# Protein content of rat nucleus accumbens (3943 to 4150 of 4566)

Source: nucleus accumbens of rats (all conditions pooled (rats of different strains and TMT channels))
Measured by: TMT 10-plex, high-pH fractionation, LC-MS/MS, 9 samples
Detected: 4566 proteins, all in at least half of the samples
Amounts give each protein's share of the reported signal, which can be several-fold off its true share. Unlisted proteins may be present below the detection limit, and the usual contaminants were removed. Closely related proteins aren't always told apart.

gene name	share (ppm)
Slc1a4	8.5
Apool	8.5
Cntnap4	8.5
Wdsub1	8.5
Nckap1l	8.5
Gorasp2	8.5
Ppp1r16b	8.5
Tatdn1	8.5
Ndrg3	8.5
Trappc2	8.4
Rab34	8.4
Plbd2	8.4
Aldh16a1	8.4
Scaper	8.4
Rufy2	8.4
Rdh13	8.4
Rnase4	8.4
Aadat	8.4
Npdc1	8.4
M6pr	8.4
Golga5	8.3
Naa30	8.3
Pdlim1	8.3
Lbh	8.3
Mien1	8.3
Akr1c15	8.3
Reep6	8.2
Fam91a1	8.2
Scn8a	8.2
Col6a2	8.2
Hdac1	8.2
Thoc2	8.2
Arnt2	8.2
Pik3ca	8.1
Hm13	8.1
Sra1	8.1
Ehd2	8.1
Pitpnm3	8.1
Rnf40	8.1
Ccdc88c	8
Apbb1	8
Rbm3	8
Clip3	8
Wars2	8
Ppp6r1	8
Atg5	8
Capg	8
Rpl38	8
Ecel1	7.9
Zfyve27	7.9
Sema4a	7.9
Maea	7.9
Chrm1	7.8
Kcnd3	7.8
Dguok	7.8
Adnp	7.8
Htra1	7.7
Ankib1	7.7
Josd2	7.7
Map1	7.7
Srek1	7.7
Prrt3	7.7
Pbxip1	7.7
Map6d1	7.6
Adcy2	7.6
Retreg3	7.6
Nt5dc2	7.6
Rtf1	7.6
Gla	7.6
Crlf3	7.6
Cyth3	7.6
Eif2ak2	7.6
Bicd2	7.6
Mtfp1	7.5
Fhip1b	7.5
Ankrd46	7.5
Szrd1	7.5
Rbm12	7.5
Lamb1	7.5
Aida	7.5
Atp6ap2	7.5
Ace2	7.5
Rpl35a	7.5
Smad2	7.5
Nrbp2	7.4
Ctr9	7.4
Ggact	7.4
Cpne3	7.4
Slc20a2	7.4
Pnkd	7.4
Zfp326	7.4
Ilvbl	7.4
Lrrtm1	7.4
Ttpal	7.3
Capn1	7.3
Dgkg	7.3
Txnrd3	7.3
Heca	7.2
Cdc73	7.2
Ablim3	7.2
Snrpa1	7.2
Tmem94	7.2
Thoc1	7.2
Ube2q1	7.2
Lamp2	7.2
Ivns1abp	7.2
Kcnb1	7.1
Ppp4r4	7.1
Cryzl1	7.1
Npc2	7.1
Vps16	7.1
Sdhc	7.1
Akap17a	7.1
Mob1a	7.1
LOC100911713	7.1
Acyp1	7.1
Abca3	7.1
Pdcd10	7
Pik3c2a	7
Ip6k1	7
Plekhm2	7
Vav3	7
Tubg1	7
Srr	7
Leo1	7
Rab33b	6.9
Itga1	6.9
Zdhhc17	6.9
Rbm26	6.9
Dvl1	6.8
Aplp2	6.8
Yme1l1	6.8
Sardh	6.8
Nup54	6.8
Ptpn12	6.7
Neto1	6.7
Mrpl44	6.7
Gpc6	6.7
Rbck1	6.7
Jagn1	6.7
Cmip	6.7
Sdc4	6.7
Syngr3	6.7
Nkiras1	6.7
Saraf	6.7
Abca8a	6.7
Dcaf8	6.7
Gbp2	6.6
Polr2e	6.6
Xrcc5	6.6
Dglucy	6.6
Anapc1	6.6
Bbs2	6.6
Nek9	6.6
Maip1	6.6
Usp30	6.6
Slc44a1	6.5
Stx16	6.5
Akap7	6.5
Bcam	6.5
Nasp	6.5
Alad	6.5
Lamtor5	6.4
Slc5a7	6.4
Vwa5al1	6.4
Cstf2	6.4
Plekha2	6.4
Lyrm9	6.4
Jmy	6.4
Psmb8	6.3
Psph	6.3
Nrip2	6.3
Chga	6.3
Mrtfa	6.3
Myt1l	6.3
Cdh8	6.3
Hmgn5	6.3
Timm23	6.3
Vstm2l	6.3
Ankrd34b	6.3
Q505I4	6.3
Cfap20	6.2
Gch1	6.2
Eif2a	6.2
Mavs	6.2
Gosr2	6.2
Ccdc136	6.2
Steap3	6.2
Slc4a1	6.2
Grip2	6.2
Ttc38	6.2
Wdr54	6.2
Q6AXM9	6.2
Gtf3c3	6.2
Tmem132b	6.1
Ctsz	6.1
Prl	6.1
Ccdc9	6.1
Sorcs1	6
Adissp	6
Txndc5	6
Scrib	6
Ppfia1	6
Tmem121b	6
Cacng4	6
Vps26c	6
Emc4	6
Acbd5	6